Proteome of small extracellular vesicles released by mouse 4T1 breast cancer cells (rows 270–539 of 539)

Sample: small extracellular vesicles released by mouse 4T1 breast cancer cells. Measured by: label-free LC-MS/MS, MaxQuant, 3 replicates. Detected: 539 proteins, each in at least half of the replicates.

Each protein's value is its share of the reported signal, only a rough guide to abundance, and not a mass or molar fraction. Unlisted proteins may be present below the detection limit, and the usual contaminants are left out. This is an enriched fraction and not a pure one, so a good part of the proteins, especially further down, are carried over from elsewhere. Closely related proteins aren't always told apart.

Rps15a, Small ribosomal subunit protein uS8; 250 ppm, usual location: cytoplasm and nucleus
Gpi, Glucose-6-phosphate isomerase; 240 ppm, usual location: cytoplasm and secreted
Cxadr, Coxsackievirus and adenovirus receptor homolog; 240 ppm, usual location: cell membrane and basolateral cell membrane
Rps23, Small ribosomal subunit protein uS12; 230 ppm, usual location: cytoplasm and cytosol
Rpl30, Large ribosomal subunit protein eL30; 230 ppm, usual location: cytoplasm
Hnrnpu, Heterogeneous nuclear ribonucleoprotein U; 230 ppm, usual location: nucleus and chromosome
Mthfd1, C-1-tetrahydrofolate synthase, cytoplasmic; 220 ppm, usual location: cytoplasm
Sqstm1, Sequestosome-1; 220 ppm, usual location: cytoplasmic vesicle and autophagosome
Rab35, Ras-related protein Rab-35; 220 ppm, usual location: cell membrane and membrane
Ttyh3, Protein tweety homolog 3; 220 ppm, usual location: cell membrane
Asns, Asparagine synthetase [glutamine-hydrolyzing]; 210 ppm, detected in 2 of 3
Tspan3, Tetraspanin-3; 210 ppm, usual location: membrane
Acly, ATP-citrate synthase; 210 ppm, usual location: cytoplasm and cytosol
Ywhab, 14-3-3 protein beta/alpha; 210 ppm, usual location: cytoplasm and melanosome
Ddx3x/D1Pas1, ATP-dependent RNA helicase DDX3X; 210 ppm, usual location: cell membrane and nucleus
Alcam, CD166 antigen; 200 ppm, usual location: cell membrane and cell projection
Rala, Ras-related protein Ral-A; 200 ppm, usual location: cell membrane and cleavage furrow
Ppp2r1a, Serine/threonine-protein phosphatase 2A 65 kDa regulatory subunit A alpha isoform; 200 ppm, usual location: cytoplasm and nucleus
Pdcd6, Programmed cell death protein 6; 200 ppm, usual location: endoplasmic reticulum and cytoplasmic vesicle
Rdx, Radixin; 200 ppm, usual location: cell membrane and cytoplasm
Slc7a1, High affinity cationic amino acid transporter 1; 200 ppm, usual location: cell membrane
Rab34, Ras-related protein Rab-34; 200 ppm, usual location: cytoplasm and Golgi
Rps7, Small ribosomal subunit protein eS7; 200 ppm, usual location: cytoplasm and cytoskeleton
Stxbp3, Syntaxin-binding protein 3; 200 ppm, usual location: cytoplasm and cytosol
Prdx6, Peroxiredoxin-6; 190 ppm, usual location: cytoplasm and lysosome
Rplp0, Large ribosomal subunit protein uL10; 190 ppm, usual location: nucleus and cytoplasm
Paics, Bifunctional phosphoribosylaminoimidazole carboxylase/phosphoribosylaminoimidazole succinocarboxamide synthetase; 190 ppm
Lamp2, Lysosome-associated membrane glycoprotein 2; 190 ppm, usual location: lysosome and endosome membrane
Rpl11, Large ribosomal subunit protein uL5; 190 ppm, usual location: nucleus and nucleolus
Tspan9, Tetraspanin-9; 190 ppm, usual location: membrane
Baiap2, BAR/IMD domain-containing adapter protein 2; 190 ppm, usual location: cytoplasm and membrane
Capza1, F-actin-capping protein subunit alpha-1; 190 ppm, usual location: cytoplasm and cytoskeleton
Rap2c/Rap2a/Rap2b, Ras-related protein Rap-2c; 190 ppm, usual location: cytoplasm and recycling endosome membrane
Sntb2, Beta-2-syntrophin; 190 ppm, usual location: membrane and cytoplasmic vesicle
Septin2, Septin-2; 180 ppm, usual location: cytoplasm and cytoskeleton
Rnh1, Ribonuclease inhibitor; 180 ppm, usual location: cytoplasm and nucleus
Arpc2, Actin-related protein 2/3 complex subunit 2; 180 ppm, detected in 2 of 3, usual location: cytoplasm and cytoskeleton
Vim, Vimentin; 180 ppm, usual location: cytoplasm and cytoskeleton
Actr2, Actin-related protein 2; 180 ppm, usual location: cytoplasm and cytoskeleton
Rpl28, Large ribosomal subunit protein eL28; 180 ppm, usual location: cytoplasm
Clic4, Chloride intracellular channel protein 4; 180 ppm, usual location: cytoplasm and cytoskeleton
Atp1b1, Sodium/potassium-transporting ATPase subunit beta-1; 180 ppm, usual location: cell membrane and apical cell membrane
Arf4, ADP-ribosylation factor 4; 180 ppm, usual location: Golgi and membrane
Tspan4, Tetraspanin-4; 180 ppm, detected in 2 of 3, usual location: membrane
Macroh2a1, Core histone macro-H2A.1; 180 ppm, usual location: nucleus and chromosome
Rpl12, Large ribosomal subunit protein uL11; 170 ppm, usual location: cytoplasm
Ptpra, Receptor-type tyrosine-protein phosphatase alpha; 170 ppm, usual location: cell membrane and cell junction
Rps14, Small ribosomal subunit protein uS11; 170 ppm, usual location: cytoplasm and nucleus
H2ax/H2ac21, Histone H2AX; 170 ppm, usual location: nucleus and chromosome
Ist1, IST1 homolog; 170 ppm, usual location: cytoplasmic vesicle and cytoplasm
Hsp90b1, Endoplasmin; 170 ppm, usual location: endoplasmic reticulum and sarcoplasmic reticulum lumen
Pcbp2, Poly(rC)-binding protein 2; 170 ppm, usual location: nucleus and cytoplasm
Septin11, Septin-11; 160 ppm, usual location: cytoplasm and cytoskeleton
Hspa4, Heat shock 70 kDa protein 4; 160 ppm, usual location: cytoplasm
Cad, Multifunctional protein CAD; 160 ppm, usual location: cytoplasm and nucleus
Rpl32/Rpl32-ps, Large ribosomal subunit protein eL32; 160 ppm, usual location: cytoplasm
Yes1, Tyrosine-protein kinase Yes; 160 ppm, usual location: cell membrane and cytoplasm
Rab1b, Ras-related protein Rab-1B; 160 ppm, usual location: cytoplasm and membrane
Sri, Sorcin; 160 ppm, usual location: cytoplasm and sarcoplasmic reticulum membrane
Dip2b, Disco-interacting protein 2 homolog B; 160 ppm, usual location: cell projection and dendrite
Plaur, Urokinase plasminogen activator surface receptor; 160 ppm, usual location: cell membrane and secreted
Cdc42bpb, Serine/threonine-protein kinase MRCK beta; 150 ppm, usual location: cytoplasm and cell membrane
Eprs1, Bifunctional glutamate/proline--tRNA ligase; 150 ppm, usual location: cytoplasm and cytosol
Pgd, 6-phosphogluconate dehydrogenase, decarboxylating; 150 ppm, detected in 2 of 3, usual location: cytoplasm
Nptn, Neuroplastin; 150 ppm, usual location: cell membrane and postsynaptic density
Srgap2, SLIT-ROBO Rho GTPase-activating protein 2; 150 ppm, usual location: cell membrane and cell projection
Slc1a4, Neutral amino acid transporter A; 150 ppm, usual location: membrane and melanosome
Flot1, Flotillin-1; 150 ppm, usual location: cell membrane and endosome
Abi1, Abl interactor 1; 140 ppm, usual location: cytoplasm and nucleus
Col18a1, Collagen alpha-1(XVIII) chain; 140 ppm, usual location: secreted and extracellular space
Igsf3, Immunoglobulin superfamily member 3; 140 ppm, usual location: membrane
Psat1, Phosphoserine aminotransferase; 140 ppm
Rtn3, Reticulon-3; 140 ppm, usual location: endoplasmic reticulum and Golgi
Slc38a2, Sodium-coupled neutral amino acid symporter 2; 140 ppm, usual location: cell membrane
Pttg1ip, Pituitary tumor-transforming gene 1 protein-interacting protein; 140 ppm, detected in 2 of 3, usual location: cell membrane and cytoplasm
Rpl10a, Large ribosomal subunit protein uL1; 140 ppm, usual location: cytoplasm
Psmd11, 26S proteasome non-ATPase regulatory subunit 11; 130 ppm
Rps19, Small ribosomal subunit protein eS19; 130 ppm, usual location: cytoplasm and nucleus
Rab18, Ras-related protein Rab-18; 130 ppm, usual location: endoplasmic reticulum and Golgi
Cdh1, Cadherin-1; 130 ppm, usual location: cell junction and adherens junction
Hspa1a/Hspa1b, Heat shock 70 kDa protein 1A; 130 ppm, usual location: cytoplasm and nucleus
Gng12, Guanine nucleotide-binding protein G(I)/G(S)/G(O) subunit gamma-12; 130 ppm, usual location: cell membrane
Nrp2, Neuropilin-2; 130 ppm, usual location: membrane
Psmd3, 26S proteasome non-ATPase regulatory subunit 3; 130 ppm
Myl6, Myosin light polypeptide 6; 130 ppm
Akr1b1, Aldo-keto reductase family 1 member B1; 130 ppm, usual location: cytoplasm
Gsn, Gelsolin; 130 ppm, usual location: cytoplasm and cytoskeleton
Itga5, Integrin alpha-5; 120 ppm, detected in 2 of 3, usual location: cell membrane and cell junction
Vps35, Vacuolar protein sorting-associated protein 35; 120 ppm, detected in 2 of 3, usual location: cytoplasm and membrane
Rpl17, Large ribosomal subunit protein uL22; 120 ppm, usual location: cytoplasm
Tpm3/Tpm2/Tpm1, Tropomyosin alpha-3 chain; 120 ppm, usual location: cytoplasm and cytoskeleton
Marcksl1, MARCKS-related protein; 120 ppm, usual location: cytoplasm and cytoskeleton
Rpl19, Large ribosomal subunit protein eL19; 110 ppm, usual location: cytoplasm
Fmnl2, Formin-like protein 2; 110 ppm
Rps20, Small ribosomal subunit protein uS10; 110 ppm, usual location: cytoplasm
Aars1, Alanine--tRNA ligase, cytoplasmic; 110 ppm, usual location: cytoplasm and nucleus
Ugdh, UDP-glucose 6-dehydrogenase; 110 ppm
Idh1, Isocitrate dehydrogenase [NADP] cytoplasmic; 110 ppm, usual location: cytoplasm and cytosol
Tpt1, Translationally-controlled tumor protein; 110 ppm, usual location: cytoplasm
Prep, Prolyl endopeptidase; 100 ppm, usual location: cytoplasm
Pdia3, Protein disulfide-isomerase A3; 100 ppm, detected in 2 of 3, usual location: endoplasmic reticulum and melanosome
Mapk1, Mitogen-activated protein kinase 1; 100 ppm, usual location: cytoplasm and cytoskeleton
Rps17, Small ribosomal subunit protein eS17; 100 ppm, usual location: cytoplasm and nucleus
Eif5a/Eif5a2, Eukaryotic translation initiation factor 5A-1; 100 ppm, usual location: cytoplasm and nucleus
Rpl9, Large ribosomal subunit protein uL6; 100 ppm, usual location: cytoplasm
Rheb, GTP-binding protein Rheb; 100 ppm, usual location: endomembrane system and lysosome
Casp3, Caspase-3; 98 ppm, usual location: cytoplasm
Wasf2, Actin-binding protein WASF2; 97 ppm, usual location: cytoplasm and cytoskeleton
Rps27l/Rps27, Small ribosomal subunit protein eS27-like; 95 ppm
Pa2g4, Proliferation-associated protein 2G4; 95 ppm, usual location: cytoplasm and nucleus
Stx4, Syntaxin-4; 94 ppm, detected in 2 of 3, usual location: cell membrane and cell projection
Serpinb6, Serpin B6; 93 ppm, usual location: cytoplasm
Abcb1b/Abcb1a, ATP-dependent translocase ABCB1; 92 ppm, usual location: cell membrane and apical cell membrane
Psmd2, 26S proteasome non-ATPase regulatory subunit 2; 91 ppm
Flot2, Flotillin-2; 91 ppm, usual location: cell membrane and membrane
Abcc1, Multidrug resistance-associated protein 1; 90 ppm, detected in 2 of 3, usual location: cell membrane and basolateral cell membrane
Rpl24, Large ribosomal subunit protein eL24; 90 ppm, usual location: cytoplasm
Gsr, Glutathione reductase, mitochondrial; 89 ppm, usual location: mitochondrion and cytoplasm
Cand1, Cullin-associated NEDD8-dissociated protein 1; 89 ppm, usual location: cytoplasm and nucleus
Hspa1l, Heat shock 70 kDa protein 1-like; 88 ppm, detected in 2 of 3
Dnajc7, DnaJ homolog subfamily C member 7; 87 ppm, detected in 2 of 3, usual location: cytoplasm and nucleus
Krt7, Keratin, type II cytoskeletal 7; 86 ppm
Nedd4, E3 ubiquitin-protein ligase NEDD4; 86 ppm, usual location: cytoplasm and nucleus
Rpl35, Large ribosomal subunit protein uL29; 85 ppm, usual location: cytoplasm
Rras, Ras-related protein R-Ras; 85 ppm, usual location: cell membrane
Csnk2a1, Casein kinase II subunit alpha; 84 ppm, usual location: nucleus
Dlg1, Disks large homolog 1; 83 ppm, detected in 2 of 3, usual location: cell membrane and basolateral cell membrane
Rcc2, Protein RCC2; 83 ppm, usual location: nucleus and nucleolus
Hnrnpk, Heterogeneous nuclear ribonucleoprotein K; 82 ppm, usual location: cytoplasm and nucleus
Mvb12a, Multivesicular body subunit 12A; 82 ppm, usual location: cytoplasm and cytoskeleton
Tmem79, Transmembrane protein 79; 81 ppm, usual location: lysosome and Golgi
Canx, Calnexin; 80 ppm, detected in 2 of 3, usual location: endoplasmic reticulum and mitochondrion
Lyn, Tyrosine-protein kinase Lyn; 78 ppm, detected in 2 of 3, usual location: cell membrane and nucleus
Psma1, Proteasome subunit alpha type-1; 78 ppm, detected in 2 of 3, usual location: cytoplasm and nucleus
Stip1, Stress-induced-phosphoprotein 1; 78 ppm, usual location: cytoplasm and nucleus
Eef1d, Elongation factor 1-delta; 78 ppm, usual location: nucleus
Brox, BRO1 domain-containing protein BROX; 78 ppm, usual location: nucleus
Eif3a, Eukaryotic translation initiation factor 3 subunit A; 77 ppm, detected in 2 of 3, usual location: cytoplasm and cytoskeleton
Rars1, Arginine--tRNA ligase, cytoplasmic; 77 ppm, detected in 2 of 3, usual location: cytoplasm and cytosol
Rps10, Small ribosomal subunit protein eS10; 77 ppm, detected in 2 of 3, usual location: cytoplasm and nucleus
Itch, E3 ubiquitin-protein ligase Itchy; 76 ppm, detected in 2 of 3, usual location: cell membrane and cytoplasm
Tubb6, Tubulin beta-6 chain; 74 ppm, usual location: cytoplasm and cytoskeleton
Ruvbl1, RuvB-like 1; 74 ppm, usual location: nucleus and nucleoplasm
Abce1, ATP-binding cassette sub-family E member 1; 74 ppm, detected in 2 of 3, usual location: cytoplasm and mitochondrion
Zdhhc5, Palmitoyltransferase ZDHHC5; 73 ppm, usual location: cell membrane
Nap1l1, Nucleosome assembly protein 1-like 1; 73 ppm, usual location: nucleus and cytoplasm
Pacsin2, Protein kinase C and casein kinase substrate in neurons protein 2; 73 ppm, detected in 2 of 3, usual location: cytoplasm and cytoskeleton
Gnaq, Guanine nucleotide-binding protein G(q) subunit alpha; 73 ppm, detected in 2 of 3, usual location: cell membrane and Golgi
Arpc5, Actin-related protein 2/3 complex subunit 5; 72 ppm, detected in 2 of 3, usual location: cytoplasm and cytoskeleton
Psma6, Proteasome subunit alpha type-6; 72 ppm, detected in 2 of 3, usual location: cytoplasm and nucleus
Rpl22, Large ribosomal subunit protein eL22; 72 ppm, detected in 2 of 3, usual location: cytoplasm
Tagln2, Transgelin-2; 71 ppm, detected in 2 of 3
Lmna, Prelamin-A/C; 71 ppm, detected in 2 of 3, usual location: nucleus and nucleoplasm
Trpv4, Transient receptor potential cation channel subfamily V member 4; 71 ppm, detected in 2 of 3, usual location: cell membrane and apical cell membrane
Nars1, Asparagine--tRNA ligase, cytoplasmic; 70 ppm, detected in 2 of 3, usual location: cytoplasm
Chmp2a, Charged multivesicular body protein 2a; 70 ppm, detected in 2 of 3, usual location: late endosome membrane and cytoplasm
Plcd3, 1-phosphatidylinositol 4,5-bisphosphate phosphodiesterase delta-3; 70 ppm, detected in 2 of 3, usual location: membrane and cytoplasm
Ddx5/Ddx17, Probable ATP-dependent RNA helicase DDX5; 69 ppm, usual location: nucleus and nucleolus
Igf1r, Insulin-like growth factor 1 receptor; 67 ppm, usual location: cell membrane
Psmc1, 26S proteasome regulatory subunit 4; 66 ppm, detected in 2 of 3, usual location: cytoplasm and nucleus
Septin7, Septin-7; 66 ppm, detected in 2 of 3, usual location: cytoplasm and chromosome
Rap1a, Ras-related protein Rap-1A; 65 ppm, detected in 2 of 3, usual location: cell membrane and cell junction
Slc25a3, Solute carrier family 25 member 3; 65 ppm, detected in 2 of 3, usual location: mitochondrion
Gusb, Beta-glucuronidase; 65 ppm, detected in 2 of 3, usual location: lysosome and endoplasmic reticulum
Tars1, Threonine--tRNA ligase 1, cytoplasmic; 64 ppm, detected in 2 of 3, usual location: cytoplasm
Prmt1, Protein arginine N-methyltransferase 1; 64 ppm, detected in 2 of 3, usual location: nucleus and nucleoplasm
Sars1, Serine--tRNA ligase, cytoplasmic; 64 ppm, usual location: cytoplasm and nucleus
Vps28, Vacuolar protein sorting-associated protein 28 homolog; 63 ppm, detected in 2 of 3, usual location: cell membrane and late endosome membrane
Adss2, Adenylosuccinate synthetase isozyme 2; 63 ppm, detected in 2 of 3, usual location: cytoplasm and mitochondrion
Gars1, Glycine--tRNA ligase; 63 ppm, usual location: cytoplasm and mitochondrion
Hsph1, Heat shock protein 105 kDa; 61 ppm, usual location: cytoplasm and nucleus
Lin7c, Protein lin-7 homolog C; 61 ppm, detected in 2 of 3, usual location: cell membrane and basolateral cell membrane
Farsa, Phenylalanine--tRNA ligase alpha subunit; 61 ppm, usual location: cytoplasm
Llgl1, Lethal(2) giant larvae protein homolog 1; 60 ppm, detected in 2 of 3, usual location: early endosome membrane and Golgi
Pacsin3, Protein kinase C and casein kinase II substrate protein 3; 59 ppm, detected in 2 of 3, usual location: cytoplasm and cell membrane
Psmd1, 26S proteasome non-ATPase regulatory subunit 1; 59 ppm, detected in 2 of 3
Iap, IgE-binding protein; 58 ppm
Sypl1, Synaptophysin-like protein 1; 58 ppm, detected in 2 of 3, usual location: cytoplasmic vesicle membrane and melanosome
Lap3, Cytosol aminopeptidase; 57 ppm, usual location: cytoplasm
Rpl23, Large ribosomal subunit protein uL14; 56 ppm, usual location: cytoplasm
Psma3, Proteasome subunit alpha type-3; 55 ppm, usual location: cytoplasm and nucleus
Tpm4, Tropomyosin alpha-4 chain; 55 ppm, detected in 2 of 3, usual location: cytoplasm and cytoskeleton
Lnpep, Leucyl-cystinyl aminopeptidase; 55 ppm, detected in 2 of 3, usual location: cell membrane and endomembrane system
Prpf19, Pre-mRNA-processing factor 19; 54 ppm, usual location: nucleus and nucleoplasm
Tuba4a, Tubulin alpha-4A chain; 54 ppm, usual location: cytoplasm and cytoskeleton
Csnk2b, Casein kinase II subunit beta; 54 ppm, usual location: nucleus
Plscr2, Phospholipid scramblase 2; 53 ppm, detected in 2 of 3, usual location: membrane
Acat2, Acetyl-CoA acetyltransferase, cytosolic; 53 ppm, usual location: cytoplasm and cytosol
Top1, DNA topoisomerase 1; 52 ppm, detected in 2 of 3, usual location: nucleus and nucleolus
Ly75, Lymphocyte antigen 75; 52 ppm, detected in 2 of 3, usual location: membrane
Arl8b, ADP-ribosylation factor-like protein 8B; 51 ppm, usual location: late endosome membrane and lysosome
Psmd12, 26S proteasome non-ATPase regulatory subunit 12; 51 ppm, detected in 2 of 3
Psmd13, 26S proteasome non-ATPase regulatory subunit 13; 50 ppm, detected in 2 of 3
Slco2a1, Solute carrier organic anion transporter family member 2A1; 49 ppm, usual location: cell membrane and basal cell membrane
Esyt2, Extended synaptotagmin-2; 49 ppm, usual location: cell membrane and endoplasmic reticulum
Rab31, Ras-related protein Rab-31; 48 ppm, usual location: early endosome and Golgi
Cnp, 2',3'-cyclic-nucleotide 3'-phosphodiesterase; 48 ppm, detected in 2 of 3, usual location: membrane and melanosome
Dnaja1, DnaJ homolog subfamily A member 1; 48 ppm, detected in 2 of 3, usual location: membrane and cytoplasm
Ipo7, Importin-7; 47 ppm, detected in 2 of 3, usual location: cytoplasm and nucleus
Gart, Trifunctional purine biosynthetic protein adenosine-3; 46 ppm, detected in 2 of 3
Rab8b, Ras-related protein Rab-8B; 46 ppm, usual location: cell membrane and cytoplasmic vesicle
Cse1l, Exportin-2; 45 ppm, detected in 2 of 3, usual location: cytoplasm and nucleus
Tinagl1, Tubulointerstitial nephritis antigen-like; 45 ppm, detected in 2 of 3, usual location: secreted
Dnaja2, DnaJ homolog subfamily A member 2; 45 ppm, usual location: membrane
Ppp1cc, Serine/threonine-protein phosphatase PP1-gamma catalytic subunit; 45 ppm, usual location: cytoplasm and nucleus
Krt8, Keratin, type II cytoskeletal 8; 43 ppm, detected in 2 of 3, usual location: cytoplasm and nucleus
Fermt1, Fermitin family homolog 1; 43 ppm, detected in 2 of 3, usual location: cytoplasm and cytoskeleton
Idh2, Isocitrate dehydrogenase [NADP], mitochondrial; 42 ppm, detected in 2 of 3, usual location: mitochondrion
Ppp4c/Ppp2ca/Ppp2cb, Serine/threonine-protein phosphatase 4 catalytic subunit; 41 ppm, detected in 2 of 3, usual location: cytoplasm and nucleus
Rp2, Protein XRP2; 41 ppm, usual location: cell membrane and cell projection
Ddx39a/Ddx39b, ATP-dependent RNA helicase DDX39A; 41 ppm, detected in 2 of 3, usual location: nucleus and cytoplasm
Ube2n, Ubiquitin-conjugating enzyme E2 N; 41 ppm, detected in 2 of 3, usual location: nucleus and cytoplasm
Psmc2, 26S proteasome regulatory subunit 7; 40 ppm, detected in 2 of 3, usual location: cytoplasm
Pafah1b1, Platelet-activating factor acetylhydrolase IB subunit beta; 40 ppm, detected in 2 of 3, usual location: cytoplasm and cytoskeleton
Eif2s3x/Eif2s3y, Eukaryotic translation initiation factor 2 subunit 3, X-linked; 40 ppm, detected in 2 of 3, usual location: cytoplasm and cytosol
Ppa1, Inorganic pyrophosphatase; 40 ppm, detected in 2 of 3, usual location: cytoplasm
Atp6v1a, V-type proton ATPase catalytic subunit A; 40 ppm, detected in 2 of 3, usual location: cytoplasm and cytosol
Fkbp4, Peptidyl-prolyl cis-trans isomerase FKBP4; 40 ppm, usual location: cytoplasm and cytosol
Copa, Coatomer subunit alpha; 39 ppm, detected in 2 of 3, usual location: cytoplasm and Golgi
Pdia6, Protein disulfide-isomerase A6; 39 ppm, detected in 2 of 3, usual location: endoplasmic reticulum and cell membrane
Eif3c, Eukaryotic translation initiation factor 3 subunit C; 39 ppm, detected in 2 of 3, usual location: cytoplasm
Ipo5, Importin-5; 38 ppm, detected in 2 of 3, usual location: cytoplasm and nucleus
Golga7, Golgin subfamily A member 7; 38 ppm, usual location: Golgi
Galk1, Galactokinase; 37 ppm, detected in 2 of 3
Rpl23a, Large ribosomal subunit protein uL23; 37 ppm, detected in 2 of 3, usual location: cytoplasm and nucleus
Eif3b, Eukaryotic translation initiation factor 3 subunit B; 36 ppm, detected in 2 of 3, usual location: cytoplasm and stress granule
Park7, Parkinson disease protein 7 homolog; 36 ppm, detected in 2 of 3, usual location: cell membrane and cytoplasm
Fermt2, Fermitin family homolog 2; 35 ppm, detected in 2 of 3, usual location: cytoplasm and cell cortex
Vdac3, Non-selective voltage-gated ion channel VDAC3; 34 ppm, detected in 2 of 3, usual location: mitochondrion and membrane
Eif3e, Eukaryotic translation initiation factor 3 subunit E; 34 ppm, detected in 2 of 3, usual location: cytoplasm and nucleus
Tubb3, Tubulin beta-3 chain; 33 ppm, usual location: cytoplasm and cytoskeleton
Ftl1, Ferritin light chain 1; 33 ppm, detected in 2 of 3, usual location: cytoplasm and cytoplasmic vesicle
Ola1, Obg-like ATPase 1; 33 ppm, detected in 2 of 3, usual location: cytoplasm and nucleus
Vamp3/Vamp2, Vesicle-associated membrane protein 3; 33 ppm, usual location: early endosome membrane and recycling endosome membrane
Psmd5, 26S proteasome non-ATPase regulatory subunit 5; 33 ppm, detected in 2 of 3
Sptbn1, Spectrin beta chain, non-erythrocytic 1; 31 ppm, detected in 2 of 3, usual location: cytoplasm and cytoskeleton
Wars1, Tryptophan--tRNA ligase, cytoplasmic; 31 ppm, detected in 2 of 3, usual location: cytoplasm
Impdh2, Inosine-5'-monophosphate dehydrogenase 2; 31 ppm, detected in 2 of 3, usual location: cytoplasm and nucleus
Gipc1, PDZ domain-containing protein GIPC1; 30 ppm, detected in 2 of 3, usual location: cytoplasm and membrane
Dhx9, ATP-dependent RNA helicase A; 29 ppm, detected in 2 of 3, usual location: nucleus and nucleoplasm
Pafah1b3, Platelet-activating factor acetylhydrolase IB subunit alpha1; 28 ppm, usual location: cytoplasm
Cmtm6, CKLF-like MARVEL transmembrane domain-containing protein 6; 28 ppm, detected in 2 of 3, usual location: cell membrane and early endosome membrane
Snx9, Sorting nexin-9; 27 ppm, detected in 2 of 3, usual location: cytoplasmic vesicle membrane and cell membrane
Fbln2, Fibulin-2; 27 ppm, usual location: secreted and extracellular space
Gna13, Guanine nucleotide-binding protein subunit alpha-13; 26 ppm, detected in 2 of 3, usual location: membrane and melanosome
Psmd6, 26S proteasome non-ATPase regulatory subunit 6; 26 ppm, detected in 2 of 3
Arpc3, Actin-related protein 2/3 complex subunit 3; 26 ppm, usual location: cytoplasm and cytoskeleton
Naca, Nascent polypeptide-associated complex subunit alpha; 26 ppm, detected in 2 of 3, usual location: cytoplasm and nucleus
Psmd7, 26S proteasome non-ATPase regulatory subunit 7; 26 ppm, detected in 2 of 3
Got1, Aspartate aminotransferase, cytoplasmic; 25 ppm, detected in 2 of 3, usual location: cytoplasm
Mars1, Methionine--tRNA ligase, cytoplasmic; 25 ppm, usual location: cytoplasm and cytosol
Ephb2/Ephb1, Ephrin type-B receptor 2; 25 ppm, detected in 2 of 3, usual location: cell membrane and cell projection
Capzb, F-actin-capping protein subunit beta; 24 ppm, detected in 2 of 3, usual location: cytoplasm and cytoskeleton
Ap2b1, AP-2 complex subunit beta; 23 ppm, detected in 2 of 3, usual location: cell membrane and membrane
Ipo9, Importin-9; 22 ppm, detected in 2 of 3, usual location: cytoplasm and nucleus
Rpn2, Dolichyl-diphosphooligosaccharide--protein glycosyltransferase subunit 2; 22 ppm, detected in 2 of 3, usual location: endoplasmic reticulum
Psmc6, 26S proteasome regulatory subunit 10B; 22 ppm, detected in 2 of 3, usual location: cytoplasm and nucleus
Lrig1, Leucine-rich repeats and immunoglobulin-like domains protein 1; 21 ppm, detected in 2 of 3, usual location: cell membrane
Fmnl1, Formin-like protein 1; 21 ppm, detected in 2 of 3, usual location: cytoplasm and cell membrane
Coro1b, Coronin-1B; 20 ppm, detected in 2 of 3, usual location: cytoplasm and cytoskeleton
Hsd17b12, Very-long-chain 3-oxoacyl-CoA reductase; 18 ppm, detected in 2 of 3, usual location: endoplasmic reticulum
Fth1, Ferritin heavy chain; 18 ppm, detected in 2 of 3, usual location: cytoplasm and cytoplasmic vesicle
Txn, Thioredoxin; 16 ppm, detected in 2 of 3, usual location: nucleus and cytoplasm
Pgls, 6-phosphogluconolactonase; 16 ppm, detected in 2 of 3, usual location: cytoplasm
Dkc1, H/ACA ribonucleoprotein complex subunit DKC1; 15 ppm, detected in 2 of 3, usual location: nucleus and nucleolus
Aldh9a1, 4-trimethylaminobutyraldehyde dehydrogenase; 15 ppm, detected in 2 of 3, usual location: cytoplasm and cytosol
Prdx5, Peroxiredoxin-5, mitochondrial; 13 ppm, detected in 2 of 3, usual location: mitochondrion and cytoplasm
Col4a1, Collagen alpha-1(IV) chain; 13 ppm, detected in 2 of 3, usual location: secreted and extracellular space
Mpp1, 55 kDa erythrocyte membrane protein; 13 ppm, detected in 2 of 3, usual location: cell membrane and cell projection
Pak2/Pak1, Serine/threonine-protein kinase PAK 2; 10 ppm, detected in 2 of 3, usual location: cytoplasm and nucleus